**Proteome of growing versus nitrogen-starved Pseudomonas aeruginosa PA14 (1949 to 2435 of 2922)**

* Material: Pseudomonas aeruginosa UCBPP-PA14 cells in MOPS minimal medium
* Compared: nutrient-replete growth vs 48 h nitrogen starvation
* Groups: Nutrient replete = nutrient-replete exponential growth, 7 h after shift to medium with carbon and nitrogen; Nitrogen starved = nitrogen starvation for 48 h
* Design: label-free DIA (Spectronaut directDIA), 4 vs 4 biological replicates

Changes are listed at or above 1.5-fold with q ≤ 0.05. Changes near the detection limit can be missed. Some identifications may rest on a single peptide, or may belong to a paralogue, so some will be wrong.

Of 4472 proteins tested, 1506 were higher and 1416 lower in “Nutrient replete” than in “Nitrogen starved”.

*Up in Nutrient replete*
gene name	description	fold
PA14_07140	Uncharacterized protein	2.4x
PA14_08490	Uncharacterized protein	2.4x
folC	Dihydrofolate synthase/folylpolyglutamate synthase	2.4x
dapB	4-hydroxy-tetrahydrodipicolinate reductase	2.4x
PA14_19450	UPF0502 protein PA14_19450	2.4x
czcD	Putative metal transporter	2.4x
pykA	Pyruvate kinase	2.4x
PA14_51060	Transcription elongation factor GreAB	2.4x
PA14_52010	Bac_DnaA domain-containing protein	2.4x
PA14_71340	Lipoprotein	2.4x
bioD	ATP-dependent dethiobiotin synthetase BioD	2.4x
PA14_07310	Putative hydrolase	2.4x
moaA2	GTP 3',8-cyclase	2.4x
PA14_24190	Putative 1-aminocyclopropane-1-carboxylate deaminase	2.4x
dksA	RNA polymerase-binding transcription factor DksA	2.4x
PA14_34230	Putative ATPase	2.4x
PA14_44920	Tle cognate immunity protein 4 C-terminal domain-containing protein	2.3x
ispG	4-hydroxy-3-methylbut-2-en-1-yl diphosphate synthase (flavodoxin)	2.3x
PA14_68390	Putative hydrolase	2.3x
rrmA	rRNA methyltransferase	2.3x
fdx2	2Fe-2S ferredoxin	2.3x
PA14_72050	Methyltransf_11 domain-containing protein	2.3x
queA	S-adenosylmethionine:tRNA ribosyltransferase-isomerase	2.3x
PA14_68620	acidPPc domain-containing protein	2.3x
trpD	Anthranilate phosphoribosyltransferase	2.3x
lgt	Phosphatidylglycerol--prolipoprotein diacylglyceryl transferase	2.3x
hemE	Uroporphyrinogen decarboxylase	2.3x
efp	Elongation factor P	2.3x
PA14_68360	Putative beta-ketoacyl synthase	2.3x
PA14_35810	Phage Gp37/Gp68 family protein	2.3x
ribA	GTP cyclohydrolase-2	2.3x
glpD	Glycerol-3-phosphate dehydrogenase	2.3x
panB2	3-methyl-2-oxobutanoate hydroxymethyltransferase 2	2.3x
fliF	Flagellar M-ring protein	2.3x
rpsU	Small ribosomal subunit protein bS21	2.3x
PA14_60790	Putative ABC transporter, ATP-binding protein	2.3x
PA14_60530	UPF0114 protein PA14_60530	2.3x
lysA	Diaminopimelate decarboxylase	2.3x
ispE	4-diphosphocytidyl-2-C-methyl-D-erythritol kinase	2.3x
arsC	Putative glutaredoxin	2.3x
purF	Amidophosphoribosyltransferase	2.3x
sucD	Succinate--CoA ligase	2.3x
PA14_52080	Thioredoxin-like_fold domain-containing protein	2.3x
PA14_10320	Putative transcriptional regulator	2.3x
ileS	Isoleucine--tRNA ligase	2.3x
rpoZ	DNA-directed RNA polymerase subunit omega	2.3x
metF	Methylenetetrahydrofolate reductase	2.3x
ppiB	Peptidyl-prolyl cis-trans isomerase	2.3x
lysS	Lysine--tRNA ligase	2.3x
aroK	Shikimate kinase	2.3x
cbiD	Cobalt-precorrin-5B C(1)-methyltransferase	2.3x
thiI	tRNA sulfurtransferase	2.3x
frr	Ribosome-recycling factor	2.2x
trpE	Anthranilate synthase component 1	2.2x
anmK	Anhydro-N-acetylmuramic acid kinase	2.2x
PA14_23810	Putative aspartate-semialdehyde dehydrogenase	2.2x
lpxK	Tetraacyldisaccharide 4'-kinase	2.2x
PA14_11370	Putative lipoprotein	2.2x
secA	Protein translocase subunit SecA	2.2x
PA14_28830	ATP-binding protein	2.2x
PA14_56250	Putative enoyl-CoA hydratase/isomerase	2.2x
PA14_05040	Heme chaperone HemW	2.2x
sucC	Succinate--CoA ligase [ADP-forming] subunit beta	2.2x
ilvD	Dihydroxy-acid dehydratase	2.2x
argJ	Arginine biosynthesis bifunctional protein ArgJ	2.2x
PA14_11830	Probable transcriptional regulator	2.2x
PA14_50570	Tetratricopeptide repeat protein	2.2x
ppnP	Pyrimidine/purine nucleoside phosphorylase	2.2x
pabB	Aminodeoxychorismate synthase	2.2x
nusG	Transcription termination/antitermination protein NusG	2.2x
PA14_50820	Probable esterase	2.2x
PA14_71840	Outer membrane assembly lipoprotein YfiO	2.2x
PA14_11970	Putative 3-methyladenine DNA glycosylase	2.2x
ssb	Single-stranded DNA-binding protein	2.2x
PA14_61450	Cupin fold metalloprotein WbuC cupin domain-containing protein	2.2x
rhlB	ATP-dependent RNA helicase RhlB	2.2x
xerC	Tyrosine recombinase XerC	2.2x
PA14_07550	GatB/YqeY domain-containing protein	2.2x
etfA	Electron transfer flavoprotein alpha-subunit	2.2x
PA14_09660	Putative AMP-binding enzyme	2.2x
topA	DNA topoisomerase 1	2.2x
yidC	Membrane protein insertase YidC	2.2x
proB	Glutamate 5-kinase	2.2x
iscS	Cysteine desulfurase IscS	2.2x
PA14_56110	Putative membrane protein	2.2x
rdgC	Recombination-associated protein RdgC	2.2x
PA14_68260	Probable c4-dicarboxylate-binding protein	2.2x
secG	Protein-export membrane protein SecG	2.2x
nusA	Transcription termination/antitermination protein NusA	2.2x
PA14_04140	Putative oxidoreductase, FAD-binding	2.2x
cobT	Nicotinate-nucleotide--dimethylbenzimidazole phosphoribosyltransferase	2.2x
PA14_26390	Putative iron transport system substrate-binding protein	2.2x
ruvB	Holliday junction branch migration complex subunit RuvB	2.2x
tpiA	Triosephosphate isomerase	2.2x
hisH1	Imidazole glycerol phosphate synthase subunit HisH	2.2x
PA14_27310	Winged helix-turn-helix domain-containing protein	2.1x
yafE	Putative biotin synthesis protein	2.1x
dapC	Succinyldiaminopimelate transaminase	2.1x
phnC2	Phosphonates import ATP-binding protein PhnC 2	2.1x
aspC	Aminotransferase	2.1x
dnaN	Beta sliding clamp	2.1x
popN	Type III secretion outer membrane protein PopN	2.1x
PA14_14370	Putative ABC-transporter ATP-binding component	2.1x
aroB	3-dehydroquinate synthase	2.1x
PA14_13650	Putative sugar phosphatase	2.1x
PA14_17380	Putative transcriptional regulator, LysR family	2.1x
mioC	Putative flavodoxin	2.1x
ruvA	Holliday junction branch migration complex subunit RuvA	2.1x
cti	Fatty acyl cis-trans isomerase	2.1x
PA14_10040	Amidase family protein	2.1x
PA14_51160	3-alpha,7-alpha, 12-alpha-trihydroxy-5-beta-cholest-24-enoyl-CoA hydratase	2.1x
alaS	Alanine--tRNA ligase	2.1x
gyrB	DNA gyrase subunit B	2.1x
serC	Phosphoserine aminotransferase	2.1x
dctP	Probable C4-dicarboxylate-binding periplasmic protein	2.1x
PA14_54470	FAD assembly factor SdhE	2.1x
pitA	Phosphate transporter	2.1x
parC	DNA topoisomerase 4 subunit A	2.1x
ppiC2	Peptidyl-prolyl cis-trans isomerase C2	2.1x
yrbH	Arabinose 5-phosphate isomerase	2.1x
rluD	Pseudouridine synthase	2.1x
gshA	Glutamate--cysteine ligase	2.1x
PA14_26000	Putative magnesium chelatase	2.1x
trpR	Putative transcriptional regulator	2.1x
mltG	Endolytic murein transglycosylase	2.1x
yehS	Uncharacterized protein	2.1x
PA14_03370	Zinc-ribbon domain-containing protein	2.1x
PA14_43600	Putative thioesterase	2.1x
parE	DNA topoisomerase 4 subunit B	2.1x
dnaK	Chaperone protein DnaK	2.1x
PA14_56700	Chromosome segregation ATPase	2.1x
leuS	Leucine--tRNA ligase	2.1x
gbt	Glycine betaine transmethylase	2.1x
braE	Branched-chain amino acid transport protein BraE	2.1x
fecR	Putative transmembrane sensor protein, FecR	2.1x
PA14_54230	ABC transporter substrate-binding protein	2.1x
PA14_72660	Putative amidase	2.1x
hisC1	Histidinol-phosphate aminotransferase	2.1x
purN	Phosphoribosylglycinamide formyltransferase	2.1x
PA14_66580	Putative Type II secretory pathway protein	2.1x
PA14_54770	DUF4824 family protein	2.1x
ddlB	D-alanine--D-alanine ligase	2.1x
dnaG	DNA primase	2.1x
tolR	Tol-Pal system protein TolR	2.1x
PA14_26420	Putative TonB-dependent receptor	2.1x
metN2	Methionine import ATP-binding protein MetN 2	2.1x
hrpA	Putative ATP-dependent helicase	2.1x
lpxA	Acyl-[acyl-carrier-protein]--UDP-N-acetylglucosamine O-acyltransferase	2.1x
ppsA	Phosphoenolpyruvate synthase	2.1x
ffh	Signal recognition particle protein	2.1x
PA14_59190	Uncharacterized protein	2.1x
tyrZ	Tyrosine--tRNA ligase	2.1x
yqjC	Putative exported protein	2.1x
xseA	Exodeoxyribonuclease 7 large subunit	2.1x
pilI	Type IV pili signal transduction protein PilI	2.1x
tyrB	Aminotransferase	2.1x
PA14_60200	Purine nucleoside phosphorylase	2x
pilO	Type 4 fimbrial biogenesis protein PilO	2x
PA14_64170	Znf/thioredoxin_put domain-containing protein	2x
PA14_62230	APH domain-containing protein	2x
PA14_01220	Uncharacterized protein	2x
PA14_20600	DUF3313 domain-containing protein	2x
ftsI	Peptidoglycan D,D-transpeptidase FtsI	2x
PA14_61360	Putative acetyltransferase	2x
PA14_62640	MPAB_Lcp_cat domain-containing protein	2x
dapA	4-hydroxy-tetrahydrodipicolinate synthase	2x
PA14_53300	Alkyl hydroperoxide reductase C	2x
pcm	Protein-L-isoaspartate O-methyltransferase	2x
rhdA	Sulfurtransferase	2x
yjiR	Putative transcriptional regulator, GntR	2x
murI	Glutamate racemase	2x
ampR	Transcriptional regulator AmpR	2x
infC	Translation initiation factor IF-3	2x
PA14_56100	Putative membrane protein	2x
prfB	Peptide chain release factor 2	2x
PA14_25990	Putative mMagnesium chelatase, subunit ChlI	2x
cysS	Cysteine--tRNA ligase	2x
PA14_65900	Putative transcriptional regulator, TetR family	2x
secY	Protein translocase subunit SecY	2x
PA14_07340	Putative transcriptional regulator	2x
vfr	Cyclic AMP receptor-like protein	2x
obg	GTPase Obg	2x
PA14_15710	DUF2239 family protein	2x
thrS	Threonine--tRNA ligase	2x
pdxA	4-hydroxythreonine-4-phosphate dehydrogenase	2x
recX	Regulatory protein RecX	2x
PA14_67200	Sel1 repeat family protein	2x
PA14_39610	YcaO domain-containing protein	2x
gmk	Guanylate kinase	2x
sdhA	Succinate dehydrogenase flavoprotein subunit	2x
plsX	Phosphate acyltransferase	2x
PA14_47360	Putative oligopeptidase	2x
PA14_00490	Putative hemolysin activation/secretion protein	2x
pbpA	Peptidoglycan D,D-transpeptidase MrdA	2x
PA14_43440	Putative enoyl-CoA hydratase/isomerase	2x
PA14_15580	Possible Type II restriction enzyme, methylase subunit	2x
PA14_68970	DUF4442 domain-containing protein	2x
hslV	ATP-dependent protease subunit HslV	2x
PA14_58230	DUF2135 domain-containing protein	2x
pilH	Type IV pilus response regulator PilH	2x
PA14_24260	DUF2797 domain-containing protein	2x
flgH	Flagellar L-ring protein	1.9x
metXS	Homoserine O-succinyltransferase	1.9x
cspB	Putative major cold shock protein	1.9x
sdhC	Succinate dehydrogenase cytochrome b556 subunit	1.9x
pyrG	CTP synthase	1.9x
PA14_40940	Probable membrane transporter protein	1.9x
ycjJ	Putative amino acid/amine transport protein	1.9x
phuT	Putative periplasmic binding protein	1.9x
fabZ	3-hydroxyacyl-[acyl-carrier-protein] dehydratase FabZ	1.9x
mtlZ	Fructokinase	1.9x
PA14_53920	Probable transcriptional regulator	1.9x
PA14_13500	Putative D-isomer specific 2-hydroxyacid dehydroge	1.9x
PA14_04380	Putative hydrolase	1.9x
mnmA	tRNA-specific 2-thiouridylase MnmA	1.9x
gyrA	DNA gyrase subunit A	1.9x
acoA	Putative acetoin dehydrogenase E1 component	1.9x
hpt	Putative hypoxanthine phosphoribosyltransferase	1.9x
sspA	Stringent starvation protein A	1.9x
lpxB	Lipid-A-disaccharide synthase	1.9x
rimI	[Ribosomal protein S18]-alanine N-acetyltransferase	1.9x
PA14_12850	Probable acetyltransferase	1.9x
rluA	Ribosomal large subunit pseudouridine synthase A	1.9x
fliG	Flagellar motor switch protein FliG	1.9x
PA14_04690	Multidrug transporter	1.9x
ccoP	Cbb3-type cytochrome c oxidase subunit	1.9x
yfjD	Putative hemolysin containing a CBS domain	1.9x
kynU	Kynureninase	1.9x
hprA	Glycerate dehydrogenase	1.9x
PA14_34100	Type VI secretion system baseplate subunit TssK	1.9x
pheT	Phenylalanine--tRNA ligase beta subunit	1.9x
PA14_00830	FGE-sulfatase domain-containing protein	1.9x
cas3	CRISPR-associated nuclease/helicase Cas3 subtype I-F/YPEST	1.9x
PA14_67840	Putative ABC-type amino acid transporter	1.9x
rlmD	23S rRNA (uracil(1939)-C(5))-methyltransferase RlmD	1.9x
PA14_14810	Fe-S assembly protein IscX	1.9x
PA14_24590	Uncharacterized protein	1.9x
dsdA	Probable D-serine dehydratase	1.9x
lpxO1	Lipopolysaccharide biosynthetic protein LpxO1	1.9x
PA14_49040	J domain-containing protein	1.9x
PA14_64500	Putative transcriptional regulator	1.9x
rnd	Ribonuclease D	1.9x
proS	Proline--tRNA ligase	1.9x
asd	Aspartate-semialdehyde dehydrogenase	1.9x

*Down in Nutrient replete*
gene name	protein name	fold
mraZ	Transcriptional regulator MraZ	2.4x
PA14_51020	DUF2384 domain-containing protein	2.4x
PA14_27150	Putative ABC transporter, ATP-binding protein	2.4x
PA14_03210	Secreted protein	2.4x
argP	HTH-type transcriptional regulator ArgP	2.4x
PA14_11890	Oxidoreductase	2.4x
PA14_37400	Putative transcriptional regulator, AraC family	2.4x
PA14_40280	Peptidase	2.4x
PA14_01410	Putative transcriptional regulator	2.4x
PA14_54070	Secreted protein	2.4x
ihfB	Integration host factor subunit beta	2.4x
moaD	Molybdopterin converting factor, small subunit	2.4x
PA14_25790	Putative selenocysteine lyase	2.4x
PA14_20700	Putative glycosyltransferase	2.4x
PA14_56720	Probable dehydrogenase	2.4x
PA14_41640	Putative 4-hydroxy-4-methyl-2-oxoglutarate aldolase	2.4x
PA14_15620	Possible dehydrogenase	2.4x
spuE	Polyamine transport protein	2.4x
PA14_42220	Putative integral membrane sensor domain	2.4x
PA14_06120	Putative glutathione S-transferase	2.4x
lysR	Putative transcriptional regulator	2.4x
PA14_48160	Histidine kinase	2.4x
PA14_03010	Putative transcriptional regulator, TetR family	2.4x
PA14_01520	Putative transcriptional regulator	2.4x
pctB	Chemotactic transducer PctB	2.4x
PA14_62410	PhzF family phenazine biosynthesis protein	2.4x
PA14_10700	Putative bacteriophytochrome	2.4x
PA14_37220	Putative LysR-family transcriptional regulator	2.4x
ansB	Glutaminase-asparaginase	2.4x
PA14_71580	DUF3299 domain-containing protein	2.4x
wspA	Putative methyl-accepting chemotaxis transducer	2.4x
PA14_37210	Putative hydro-lyase PA14_37210	2.4x
PA14_27280	Putative transcriptional regulator, LysR family	2.4x
PA14_56370	Putative amidase/protease	2.3x
narL	Putative nitrate/nitrite response regulator NarL	2.3x
PA14_26760	Putative transcriptional regulator	2.3x
PA14_13590	Putative permease of ABC-type transporter	2.3x
PA14_29330	Uncharacterized protein	2.3x
PA14_53560	Uncharacterized protein	2.3x
PA14_65470	HDOD domain-containing protein	2.3x
ppc	Phosphoenolpyruvate carboxylase	2.3x
metQ-l	Putative ABC transporter, periplasmic binding protein	2.3x
cysK	Cysteine synthase	2.3x
PA14_01770	Putative nucleoside-binding outer membrane protein	2.3x
cheW	Putative purine-binding chemotaxis protein CheW	2.3x
aspA	Aspartate ammonia-lyase	2.3x
PA14_48770	Putative transcriptional regulator	2.3x
PA14_15850	MutT/nudix family protein	2.3x
pyc	Putative pyruvate carboxylase	2.3x
PA14_28800	Fido domain-containing protein	2.3x
sodM	Superoxide dismutase	2.3x
PA14_15140	Isochorismatase domain-containing protein	2.3x
PA14_24960	Putative glycerol kinase	2.3x
PA14_26600	Putative sigma-70 factor, ECF subfamily	2.3x
dgcP	Diguanylate cyclase DgcP	2.3x
cheR	Chemotaxis protein methyltransferase	2.3x
PA14_09820	Putative acetolactate synthase large subunit	2.3x
PA14_70350	Putative thioesterase	2.3x
motA	Chemotaxis protein MotA	2.3x
yhfP	Putative alcohol dehydrogenase, zinc-containing	2.3x
PA14_53270	MAPEG family protein	2.3x
cafA	Cytoplasmic axial filament protein	2.3x
rbsK	Ribokinase	2.3x
fliA	RNA polymerase sigma factor FliA	2.3x
PA14_26610	Anti-sigma factor SbrR	2.3x
PA14_42770	Putative hydrolase	2.3x
PA14_72920	SMI1_KNR4 domain-containing protein	2.3x
PA14_19740	Putative enoyl CoA-hydratase/isomerase family protein	2.3x
dsbG	Thiol:disulfide interchange protein	2.3x
rimK	Probable alpha-L-glutamate ligase	2.3x
PA14_52880	MmgE/PrpD family protein	2.2x
PA14_48410	APH domain-containing protein	2.2x
fdhA	Glutathione-independent formaldehyde dehydrogenase	2.2x
PA14_11290	Putative permease	2.2x
PA14_63100	Putative ferredoxin	2.2x
PA14_61140	Putative oxidoreductase, small subunit	2.2x
yfcG	Probable glutathione S-transferase	2.2x
PA14_06150	PPM-type phosphatase domain-containing protein	2.2x
PA14_41070	Methyltransf_11 domain-containing protein	2.2x
PA14_04590	Phosphoesterase	2.2x
PA14_52070	Probable transcriptional regulator	2.2x
PA14_46300	Putative O-methyltransferase	2.2x
gsp69	Probable oxidoreductase	2.2x
PA14_27070	Putative membrane protein	2.2x
PA14_22060	Putative patatin family protein	2.2x
bcp	Thioredoxin peroxidase	2.2x
PA14_29710	PepSY domain-containing protein	2.2x
dppA5	Probable di/tripeptide-binding protein 5	2.2x
PA14_30590	Putative outer membrane receptor protein	2.2x
PA14_44760	Putative xanthine dehydrogenase accessory factor X	2.2x
lldP	L-lactate permease	2.2x
PA14_61300	Putative methyl-accepting chemotaxis protein (MCP)	2.2x
PA14_52370	VirJ domain-containing protein	2.2x
PA14_53590	Uncharacterized protein	2.2x
fruK	Phosphofructokinase	2.2x
PA14_27140	Putative ABC transporter, permease protein	2.2x
PA14_05510	UPF0312 protein PA14_05510	2.2x
PA14_72840	Putative short chain dehydrogenase	2.2x
PA14_50600	Probable transcriptional regulator	2.2x
PA14_25410	Phosphodiesterase	2.2x
PA14_28030	Uncharacterized protein	2.2x
PA14_13580	Putative ABC-type proline/glycine betaine transpor	2.2x
wspB	CheW-like domain-containing protein	2.2x
yrbE	Intermembrane phospholipid transport system permease protein MlaE	2.2x
msrA	Peptide methionine sulfoxide reductase MsrA	2.2x
PA14_37290	Putative allophanate hydrolase subunit 1	2.2x
PA14_29740	Histidine kinase	2.2x
PA14_19380	Putative transcriptional regulator	2.2x
fliC	Flagellin	2.2x
PA14_41010	Putative amino acid permease	2.2x
PA14_43510	Putative permease	2.2x
PA14_19860	Transglut_core2 domain-containing protein	2.1x
PA14_37120	Putative transcriptional regulator, LysR family	2.1x
PA14_60770	Putative outer membrane protein	2.1x
pchP	Phosphorylcholine phosphatase	2.1x
PA14_05850	Putative transcriptional regulator, LysR family	2.1x
nosZ	Nitrous-oxide reductase	2.1x
PA14_34690	Putative transcriptional regulator, LysR family	2.1x
PA14_58515	Putative allophanate hydrolase subunit 2	2.1x
PA14_07890	Putative permease of ABC transporter	2.1x
PA14_47420	Metal/formaldehyde-sensitive transcriptional repressor	2.1x
PA14_61600	Renalase	2.1x
PA14_41970	Macro domain-containing protein	2.1x
ompR	Two-component response regulator OmpR	2.1x
kynA	Tryptophan 2,3-dioxygenase	2.1x
acsL	Putative acetyl-coa synthetase	2.1x
dsbA	Thiol:disulfide interchange protein DsbA	2.1x
PA14_70400	DUF4870 domain-containing protein	2.1x
PA14_68230	Histidine kinase	2.1x
PA14_15830	Putative transcriptional regulator, GntR family	2.1x
PA14_65720	Putative lipoprotein	2.1x
PA14_30620	Putative transcriptional regulator, AraC family	2.1x
PA14_12840	Possible acetyltransferase, GNAT family	2.1x
ada	O6-methylguanine-DNA methyltransferase	2.1x
PA14_69280	UPF0178 protein PA14_69280	2.1x
yegE	Diguanylate cyclase	2.1x
pqqB	Coenzyme PQQ synthesis protein B	2.1x
PA14_43520	DUF4892 domain-containing protein	2.1x
PA14_22470	Putative transcriptional regulator, LysR family	2.1x
astE	Succinylglutamate desuccinylase	2.1x
acsB	Acetyl-coenzyme A synthetase	2.1x
PA14_45880	Putative two-component response regulator	2.1x
kdpD	Histidine kinase	2.1x
PA14_43540	Putative hydrolase	2.1x
PA14_21320	Putative lysophospholipase	2.1x
pctA	Chemotactic transducer PctA	2.1x
PA14_16030	Putative sodium/hydrogen exchanger	2.1x
PA14_30360	Thymidine phosphorylase	2.1x
fleN	Flagellar synthesis regulator FleN	2.1x
astB	N-succinylarginine dihydrolase	2.1x
PA14_56280	GGDEF domain-containing protein	2.1x
PA14_36390	Putative methylase	2.1x
PA14_32340	Putative deaminase	2.1x
motC	Chemotaxis protein MotC	2.1x
PA14_24940	Putative oxidase	2.1x
hflC	Protein HflC	2.1x
phoB	Phosphate regulon transcriptional regulatory protein PhoB	2.1x
PA14_48750	Putative redox protein	2.1x
PA14_03860	Putative glutamine synthetase	2.1x
prpC	Citrate synthase	2.1x
PA14_42820	Putative hydrolase, isochorismatase family	2.1x
PA14_52060	Dehydrogenase	2.1x
ihfA	Integration host factor subunit alpha	2x
PA14_53110	Probable oxidoreductase	2x
PA14_40890	Putative short-chain dehydrogenase	2x
PA14_50850	CopD domain-containing protein	2x
PA14_56890	Putative RND efflux transporter	2x
rbsR	Ribose operon repressor RbsR	2x
PA14_28730	Putative transcriptional regulator	2x
ahpC	Alkyl hydroperoxide reductase C	2x
aceK	Isocitrate dehydrogenase kinase/phosphatase	2x
xcpW	Type II secretion system protein J	2x
PA14_04100	DUF4399 domain-containing protein	2x
PA14_68810	Putative adenylate cyclase	2x
PA14_24410	DUF4381 domain-containing protein	2x
PA14_47580	Putative transcriptional regulator, MarR family	2x
PA14_72400	Putative N-acetylmuramoyl-L-alanine amidase family protein	2x
modR	Putative molybdenum transport regulator	2x
mdcA	Malonate decarboxylase alpha subunit	2x
allA	Ureidoglycolate lyase	2x
yrbF	Putative ATP-binding component of ABC transporter	2x
PA14_00960	Putative lipoprotein	2x
gloA1	Lactoylglutathione lyase	2x
selA	L-seryl-tRNA(Sec) selenium transferase	2x
ybeJ	Putative binding protein component of ABC transporter	2x
PA14_38500	Putative transcriptional regulator, IclR family	2x
fliP	Flagellar biosynthetic protein FliP	2x
PA14_17720	Putative transcriptional regulator, LuxR family	2x
PA14_14220	Putative nucleoid-associated protein	2x
PA14_27360	Putative enoyl-CoA hydratase	2x
glmR	GlmR transcriptional regulator	2x
PA14_22960	Histidine kinase	2x
PA14_26540	PBPb domain-containing protein	2x
PA14_00160	Putative tetratricopeptide repeat domain	2x
yjcH	Putative membrane protein	2x
PA14_70580	Putative signal transduction protein	2x
PA14_48730	Putative pirin protein	2x
hflK	Protein HflK	2x
gltJ	Putative permease of ABC transporter	2x
yafB	Putative oxidoreductase, aldo/keto reductase family	2x
PA14_02650	Putative malonate utilization transcriptional regulator	2x
pac	Putative penicillin amidase	2x
PA14_03150	Putative membrane protein	2x
helX	Probable thioredoxin	2x
glpQ	Glycerophosphoryl diester phosphodiesterase, periplasmic	2x
PA14_29300	Putative transcriptional regulator	2x
PA14_69050	EVE domain-containing protein	2x
PA14_31480	Putative transcriptional regulator, AraC family	2x
PA14_53040	MliC domain-containing protein	2x
PA14_38010	Alkaline phosphatase family protein	2x
PA14_24610	Putative hydrolase	1.9x
PA14_58530	Putative allophanate hydrolase subunit 1	1.9x
mexR	Multidrug resistance operon repressor MexR	1.9x
PA14_49020	DNA-binding protein	1.9x
ampE	Transmembrane protein	1.9x
phr	Deoxyribodipyrimidine photolyase	1.9x
PA14_14010	Putative amino acid oxidase	1.9x
PA14_33580	Secreted protein	1.9x
rnfG	Ion-translocating oxidoreductase complex subunit G	1.9x
PA14_62170	DUF4124 domain-containing protein	1.9x
gabT	4-aminobutyrate aminotransferase	1.9x
PA14_58300	Putative DNA-binding response regulator	1.9x
hutH	Histidine ammonia-lyase	1.9x
argR	Transcriptional regulator ArgR	1.9x
csy3	CRISPR-associated protein Csy3	1.9x
PA14_44320	Putative hydrolase	1.9x
PA14_73120	Putative periplasmic transport protein	1.9x
PA14_31720	Putative lysophospholipas	1.9x
PA14_71180	Acetylornithine deacetylase	1.9x
algW	Probable periplasmic serine endoprotease DegP-like	1.9x
PA14_35890	Putative aminotransferase	1.9x
ccmG	Cytochrome C biogenesis protein CcmG	1.9x
PA14_58090	YhdP central domain-containing protein	1.9x
PA14_49690	Probable oxidoreductase	1.9x
PA14_57110	Putative mechanosensitive ion channel family protein	1.9x
slyA	Putative transcriptional regulator, MarR family	1.9x
PA14_35210	Putative transcriptional regulator, TetR family	1.9x
PA14_51010	RES domain-containing protein	1.9x
fruB	Phosphoenolpyruvate--protein phosphotransferase	1.9x
PA14_07900	Putative permease of ABC transporter	1.9x
yncA	Putative phosphinothricin N-acetyltransferase	1.9x
yrkI	UPF0033 domain-containing protein	1.9x
cmpX	Putative cytoplasmic membrane protein	1.9x